# Protein phosphatase 1F (PPM1F), Homo sapiens [P49593] (entries 1 to 248 of 745)

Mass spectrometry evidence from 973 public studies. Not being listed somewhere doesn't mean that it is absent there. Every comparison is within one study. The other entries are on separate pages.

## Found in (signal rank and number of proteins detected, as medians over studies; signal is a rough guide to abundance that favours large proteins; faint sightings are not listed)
* oocytes	#130 of 1900 (1 study)
* soleus muscle	#270 of 5800 (1 study)
* germinal vesicle oocytes	#280 of 6000 (1 study)
* 2-cell embryo	#310 of 6100 (1 study)
* lung microvascular endothelial cells	#360 of 4600 (1 study)
* CD34+ bone marrow cells	#370 of 4100 (1 study)
* internal thoracic artery endothelial cells	#350 of 3000 (1 study)
* brain microvascular endothelial cells	#510 of 4900 (5 studies, 430 to 550)
* mural thrombus	#300 of 1700 (1 study)
* TEX cells	#640 of 6800 (1 study)
* mobilized peripheral blood CD34+ cells	#710 of 8300 (1 study)
* blastocyst	#610 of 5800 (1 study)
* endothelial colony forming cells	#780 of 8300 (1 study)
* CD34+ hematopoietic stem/progenitor cells	#760 of 7000 (1 study)
* liver sinusoidal endothelial cells	#760 of 6800 (1 study)
* lung endothelial cells	#880 of 8500 (1 study)
* cardiac endothelial cells	#880 of 8400 (1 study)
* kidney endothelial cells	#920 of 8500 (1 study)
* dermal lymphatic endothelial cells	#720 of 4600 (1 study)
* brain endothelial cells	#990 of 8500 (1 study)
* Hs 766T cells	#540 of 2400 (2 studies, 350 to 730)
* liver endothelial cells	#1000 of 8400 (1 study)
* umbilical vein endothelial cells	#840 of 5400 (5 studies, 560 to 1000)
* MUTZ-3 cells	#740 of 4200 (1 study)
* platelets	#650 of 3100 (7 studies, 330 to 1200)
* K562 cells	#890 of 5900 (24 studies, middle half 700 to 1200)
* monocyte-derived mature dendritic cells (Homo sapiens with Human alphaherpesvirus 1)	#760 of 3900 (1 study)
* leukemic stem/progenitor cells	#1100 of 7800 (1 study)
* blood outgrowth endothelial cells	#1100 of 8300 (1 study)
* placenta barrier model	#1000 of 7000 (1 study)
* aortic endothelial cells	#1000 of 6100 (2 studies, 880 to 1100)
* femoral artery	#780 of 3600 (1 study)
* iPSC-derived dopaminergic neurons	#1300 of 8800 (1 study)
* AML blasts	#1000 of 5800 (2 studies, 370 to 1700)
* spleen	#770 of 3200 (1 study)
* acute myeloid leukemia cells	#890 of 4300 (1 study)
* epithelial cells	#740 of 2900 (1 study)
* monocytes (Homo sapiens with Zika virus)	#760 of 2800 (1 study)
* endothelial cells	#750 of 2700 (2 studies, 590 to 910)
* head and neck squamous cell carcinoma tumor	#1400 of 9200 (1 study)
* intermediate monocytes	#950 of 4100 (1 study)
* myoblasts (Homo sapiens with Zika virus)	#850 of 3300 (1 study)
* blood neutrophils	#960 of 4100 (5 studies, 620 to 1300)
* monocyte-derived mature dendritic cells (Homo sapiens with Human alphaherpesvirus 2)	#960 of 3900 (1 study)
* cultured adipocytes	#1200 of 6000 (1 study)
* glomerulus	#680 of 1900 (3 studies, 510 to 1200)
* glomeruli	#640 of 1600 (3 studies, 440 to 1000)
* HUVEC	#1200 of 6000 (7 studies, 340 to 2200)
* mature monocyte-derived dendritic cells (Homo sapiens with human herpesvirus 1)	#990 of 3800 (1 study)
* SK-MEL-28 cells	#1700 of 11000 (1 study)
* bone marrow	#1000 of 3800 (2 studies, 530 to 1500)
* lentoid bodies	#1500 of 8700 (1 study)
* peripheral blood mononuclear cells	#1300 of 5900 (5 studies, 720 to 2500)
* articular chondrocytes	#1400 of 7200 (1 study)
* EA.hy926 cells	#1500 of 7900 (2 studies, 920 to 2100)
* coronary artery endothelial cells	#1100 of 3900 (4 studies, 380 to 1500)
* paraganglioma	#1000 of 3500 (1 study)
* monocytes	#920 of 2900 (4 studies, 720 to 1100)
* melanoma	#1500 of 7300 (3 studies, 1000 to 1800)
* cardiac organoids	#1200 of 5200 (2 studies, 70 to 2400)
* QBI-293 cells	#1400 of 7000 (1 study)
* bone marrow leukemic blasts	#810 of 2200 (1 study)
* H460 cells	#1400 of 6500 (1 study)
* blood platelets	#900 of 2600 (4 studies, 630 to 1400)
* melanoma tumor	#940 of 2700 (1 study)
* exocrine pancreas	#1400 of 5800 (2 studies, 1200 to 1500)
* UPMM2 cells	#1000 of 3000 (1 study)
* cytotrophoblast progenitor cells	#980 of 2900 (1 study)
* A-498 cells	#1600 of 7400 (1 study)
* monocyte-derived mature dendritic cells	#1200 of 3900 (1 study)
* myoblasts	#970 of 2700 (2 studies, 870 to 1100)
* UPMM3 cells	#1100 of 3200 (1 study)
* bone marrow mesenchymal progenitor cells	#1100 of 3500 (1 study)
* iPSC-derived neural stem cells (Homo sapiens with Zika virus)	#730 of 1500 (1 study)
* midbrain organoids	#1500 of 6300 (1 study)
* brain	#1300 of 4900 (4 studies, 810 to 1800)
* 92-1 cells	#1000 of 2900 (1 study)
* iPSC-derived neural stem cells	#750 of 1500 (1 study)
* HEL92.1.7 cells	#1500 of 5800 (1 study)
* mature monocyte-derived dendritic cells (Homo sapiens with human herpesvirus 2)	#1200 of 3800 (1 study)
* synovial fibroblasts	#1500 of 6000 (1 study)
* BLM cells	#1700 of 7700 (1 study)
* left ventricle myocardium	#1000 of 2700 (2 studies, 920 to 1200)
* SK-MEL-147 cells	#1800 of 8000 (1 study)
* cartilage chondrocytes	#1100 of 3100 (1 study)
* diffuse intrinsic pontine glioma cells	#1200 of 3800 (1 study)
* LN-229 cells	#1100 of 2900 (1 study)
* subcutaneous adipose tissue	#1400 of 4800 (2 studies, 1200 to 1600)
* MNT-1 cells	#1600 of 5800 (2 studies, 780 to 2300)
* hTERT RPE-1 cells	#1700 of 7100 (3 studies, 1500 to 1800)
* lung	#1300 of 4000 (8 studies, middle half 1000 to 2000)
* bone marrow mesenchymal stromal cells	#1600 of 5800 (1 study)
* trigeminal ganglion	#990 of 2300 (1 study)
* bronchial epithelial cells (Homo sapiens with Severe acute respiratory syndrome-related coronavirus)	#1500 of 5400 (1 study)
* RS4;11 cells	#1600 of 5800 (1 study)
* neutrophils	#1200 of 3100 (4 studies, 960 to 1900)
* CHME3 cells	#1300 of 3800 (1 study)
* bronchial epithelial cells (Homo sapiens with Severe acute respiratory syndrome coronavirus 2)	#1500 of 5400 (1 study)
* SNU-475 cells	#680 of 1000 (1 study)
* UPMD2 cells	#1200 of 3200 (1 study)
* NCI-H2030 cells	#1600 of 5600 (2 studies, 1400 to 1800)
* dental pulp stem cells	#1400 of 4400 (1 study)
* pancreatic stroma	#1600 of 5300 (1 study)
* SaOS-2 cells	#1800 of 7000 (1 study)
* right atrial appendage	#1300 of 3900 (1 study)
* organotypic epidermis	#1800 of 6700 (1 study)
* SET-2 cells	#1700 of 5900 (1 study)
* monocyte-derived dendritic cells	#1000 of 2100 (1 study)
* GAMG cells	#1800 of 7000 (2 studies, 1300 to 2400)
* placenta	#990 of 2000 (2 studies, 720 to 1300)
* BJ-5ta cells	#1800 of 6400 (1 study)
* olfactory neuroepithelial cells	#1200 of 2900 (1 study)
* RD cells	#2000 of 7700 (2 studies, 1300 to 2600)
* monocyte-derived macrophages	#1700 of 5700 (7 studies, 1600 to 3100)
* NCI-H1975 cells	#2000 of 7900 (1 study)
* triple-negative breast cancer cells	#1100 of 2300 (1 study)
* MD55A3 cells	#2000 of 7700 (1 study)
* Jurkat cells	#1900 of 6700 (12 studies, middle half 1500 to 2500)
* HEL cells	#1700 of 5500 (1 study)
* mature monocyte-derived dendritic cells	#1400 of 3800 (1 study)
* bladder cancer cell lines	#1600 of 4900 (1 study)
* iPSC-derived neural stem cells (Homo sapiens with Dengue virus)	#890 of 1500 (1 study)
* dermis	#1200 of 2500 (2 studies, 970 to 1300)
* WM-266-4 cells	#1100 of 2500 (1 study)
* peripheral blood leukemia cells	#1700 of 5600 (3 studies, 1700 to 2000)
* A673 cells	#1800 of 5900 (2 studies, 1600 to 2000)
* naive T cells	#1700 of 5400 (1 study)
* KG-1 cells	#1800 of 6000 (1 study)
* HFF-1 cells (Homo sapiens with Monkeypox virus)	#1300 of 3000 (1 study)
* iris	#1200 of 2800 (1 study)
* placental villi	#1300 of 3200 (1 study)
* visceral adipose tissue	#1100 of 2400 (2 studies, 930 to 1400)
* pheochromocytoma cells	#1400 of 3600 (1 study)
* bronchial epithelial cells	#1700 of 5500 (1 study)
* frontal cortex	#1400 of 3700 (5 studies, 950 to 2100)
* ME-1 cells	#1800 of 5800 (1 study)
* CD3+ T cells	#1300 of 3100 (1 study)
* dermal interstitial fluid	#860 of 1300 (1 study)
* HUVEC-CS cells	#1800 of 5900 (1 study)
* SK-N-SH cells (Homo sapiens with West Nile virus)	#1400 of 3200 (1 study)
* skin	#1600 of 4700 (5 studies, 970 to 2300)
* HEK293T cells (Homo sapiens with Severe acute respiratory syndrome coronavirus 2)	#1700 of 5200 (1 study)
* entorhinal cortex	#1700 of 4800 (1 study)
* pancreatic tumor	#2200 of 8200 (2 studies, 1800 to 2600)
* A375 cells	#1900 of 6000 (12 studies, middle half 1600 to 2300)
* low-density neutrophils	#1300 of 3100 (1 study)
* perirhinal cortex	#1700 of 4900 (1 study)
* SK-N-SH cells (Homo sapiens with Japanese encephalitis virus)	#1400 of 3200 (1 study)
* A431 cells	#1900 of 6200 (4 studies, 1400 to 3500)
* circulating osteoprogenitor cells	#1300 of 2900 (1 study)
* pancreatic islets	#1900 of 5800 (2 studies, 1500 to 2200)
* SiHa cells (Homo sapiens with Human papillomavirus type 16)	#1500 of 3900 (1 study)
* HT-1080 cells	#1700 of 5000 (5 studies, 1200 to 2700)
* alveoli	#910 of 1400 (1 study)
* myocardium	#1900 of 6000 (1 study)
* kidney cortex	#1500 of 3600 (2 studies, 650 to 2300)
* KG-1a cells	#1900 of 6000 (1 study)
* peripheral blood AML blasts	#1800 of 5500 (1 study)
* pancreatic neuroendocrine neoplasm	#2100 of 7000 (1 study)
* right ventricle myocardium	#1300 of 2600 (1 study)
* blood	#1500 of 3400 (1 study)
* RPE1 cells	#1500 of 3800 (4 studies, 1200 to 1700)
* conventional CD4+ T cells	#1400 of 3000 (1 study)
* MO3.13 cells	#1200 of 2400 (2 studies, 1000 to 1500)
* SK-N-SH cells	#1500 of 3300 (1 study)
* Tig120 fibroblasts	#1500 of 3500 (1 study)
* WI-38 cells	#1300 of 2500 (1 study)
* iPSC-derived endothelial cells	#2100 of 6700 (1 study)
* CA1 region of hippocampus	#1900 of 5300 (1 study)
* infrarenal aorta	#1200 of 2300 (1 study)
* dermal microvascular endothelial cells	#2100 of 6700 (2 studies, 1900 to 2300)
* kidney tubulointerstitium	#2100 of 6800 (1 study)
* RD cells (Homo sapiens with Enterovirus A71)	#1300 of 2600 (1 study)
* iPSC-derived myoblasts	#2000 of 5700 (1 study)
* WM239A cells	#2200 of 7200 (1 study)
* sputum	#1100 of 1800 (1 study)
* testis	#2000 of 5700 (1 study)
* left atrial appendage	#1200 of 2200 (1 study)
* RKO cells	#2000 of 5900 (7 studies, 1500 to 2400)
* HEK293T cells	#1900 of 5400 (42 studies, middle half 1200 to 2400)
* Kasumi-1 cells	#1800 of 4500 (3 studies, 1600 to 2300)
* SQ20B cells	#1500 of 3200 (1 study)
* heart left ventricle	#2000 of 5500 (3 studies, 1800 to 2000)
* lung adenocarcinoma cells	#2200 of 7100 (2 studies, 1900 to 2600)
* breast	#2100 of 6600 (2 studies, 2100 to 2200)
* aortic smooth muscle cells	#1900 of 5300 (1 study)
* Ewing sarcoma xenograft tumors (Homo sapiens with Mus musculus)	#2000 of 5600 (1 study)
* jejunal mucosa	#2100 of 6400 (1 study)
* H1299 cells	#2300 of 7300 (3 studies, 1900 to 3600)
* cerebral cortex	#2000 of 5500 (5 studies, 1300 to 2800)
* AC16 cells	#2200 of 6500 (2 studies, 2000 to 2400)
* MDA-MB-231 cells	#1900 of 4900 (30 studies, middle half 1500 to 2300)
* THP-1 cells (Homo sapiens with Semliki Forest virus)	#1900 of 4900 (1 study)
* placental villi (Homo sapiens with Zika virus)	#1500 of 3200 (1 study)
* dorsolateral prefrontal cortex	#1500 of 2800 (1 study)
* memory T cells	#2000 of 5500 (1 study)
* bone marrow mesenchymal stem cells	#1700 of 4000 (3 studies, 990 to 3000)
* anterior lens capsule	#2000 of 5500 (1 study)
* mesenchymal stem cells	#2300 of 6800 (3 studies, 1500 to 3400)
* iPSC-derived microglia	#2200 of 6500 (3 studies, 1700 to 2200)
* cancer-associated fibroblasts	#2300 of 6700 (2 studies, 1200 to 3400)
* prefrontal cortex	#2000 of 5100 (2 studies, 980 to 3000)
* macrophages	#1700 of 3900 (1 study)
* microglia	#2400 of 7200 (1 study)
* foreskin fibroblasts	#1500 of 3000 (3 studies, 1500 to 3200)
* Flp-In 293 cells	#2400 of 7700 (1 study)
* HFFF2 cells	#2300 of 6700 (1 study)
* SCaBER cells	#2000 of 5400 (1 study)
* LX-2 cells	#2400 of 7300 (2 studies, 2200 to 2600)
* NB4 cells	#2000 of 4900 (2 studies, 1600 to 2300)
* cardiac fibroblasts	#1600 of 3200 (2 studies)
* lymphoma cell lines	#2700 of 9100 (1 study)
* peripheral blood leukocytes	#1800 of 4100 (1 study)
* Ewing sarcoma cells	#2400 of 7300 (1 study)
* SH-SY5Y cells	#2400 of 7300 (12 studies, middle half 2000 to 2600)
* OCI-AML3 cells	#2000 of 5200 (2 studies, 1700 to 2400)
* skin organoid epidermis	#2400 of 7100 (1 study)
* substantia nigra	#2000 of 5000 (2 studies)
* U2OS cells	#2100 of 5400 (17 studies, middle half 1800 to 2400)
* medulloblastoma tumor	#2600 of 8300 (1 study)
* sonicate fluid	#1500 of 2700 (1 study)
* NCI-H1650 cells	#1600 of 3300 (1 study)
* fibroblasts (Homo sapiens with Murine respirovirus)	#2400 of 7300 (1 study)
* pancreatic cancer cells	#2400 of 7000 (2 studies, 1700 to 3100)
* HFFF-TERT fibroblasts	#2400 of 6900 (2 studies, 2300 to 2400)
* medulloblastoma	#2500 of 7700 (2 studies)
* HaCaT cells	#2600 of 8400 (3 studies, 2500 to 2700)
* colon submucosa/wall	#1600 of 3000 (1 study)
* U-87 MG cells	#2500 of 7400 (3 studies, 1200 to 3700)
* SNU-423 cells	#2300 of 6600 (1 study)
* iPSC-derived macrophages	#1900 of 4500 (4 studies, 1900 to 2000)
* NCH82 cells	#1500 of 2600 (1 study)
* T24 cells	#1900 of 4400 (4 studies, 580 to 2100)
* DKFZ-BT40 cells	#2200 of 5600 (1 study)
* urinary bladder	#2000 of 4600 (1 study)
* CHP-212 cells	#1300 of 1900 (1 study)
* UM-UC-3 cells	#2100 of 5200 (1 study)
* high-grade glioma	#2000 of 4600 (1 study)
* BJ fibroblasts	#1500 of 2500 (1 study)
* trophectoderm-like cells	#2700 of 8600 (1 study)
* lung tumor	#2000 of 4700 (5 studies, 1200 to 3500)
* HEK293 Flp-In cells	#2700 of 8400 (1 study)
* skin fibroblasts	#1800 of 3900 (8 studies, middle half 1500 to 2300)
* HEK293 cells	#2400 of 6500 (40 studies, middle half 2100 to 2700)
* SK-N-BE(2) cells	#2400 of 6600 (2 studies, 1200 to 3500)
* skeletal muscle myotubes	#1800 of 3600 (1 study)
* MV4-11 cells	#2400 of 6700 (5 studies, 1900 to 3700)
* brainstem	#1900 of 4000 (1 study)